== Proteins co-purified with the Strep-tagged NUP98 N-terminal breakpoint fragment from human cultured cells ==

In leukemia-associated NUP98 fusions, the N-terminal part of the nucleoporin NUP98 is joined to a C-terminal partner protein. This N-terminal part carries a long, disordered stretch of phenylalanine-glycine (FG) repeats. Here the NUP98 portion alone, ending at the usual fusion breakpoint, was expressed with a Strep tag in human cells and affinity-purified on Strep-Tactin. It was compared with the same purification from parental cells that express no bait.

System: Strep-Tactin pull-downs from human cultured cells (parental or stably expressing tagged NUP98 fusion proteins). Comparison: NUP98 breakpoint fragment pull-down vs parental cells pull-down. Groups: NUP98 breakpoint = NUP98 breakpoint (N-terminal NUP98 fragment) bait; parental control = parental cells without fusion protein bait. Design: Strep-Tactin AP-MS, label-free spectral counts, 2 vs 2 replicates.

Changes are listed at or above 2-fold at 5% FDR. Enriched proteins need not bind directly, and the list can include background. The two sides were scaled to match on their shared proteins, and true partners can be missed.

Of 247 proteins tested, 2 were enriched.

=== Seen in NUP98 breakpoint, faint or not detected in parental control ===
mRNA export factor RAE1 (RAE1): 2/2 replicates; Nuclear pore complex protein Nup98-Nup96 (NUP98): 2/2 replicates.

RAE1 binds the GLEBS motif in the NUP98 N-terminus, so its co-purification fits a fragment that keeps this motif. The NUP98 signal comes largely from the bait itself.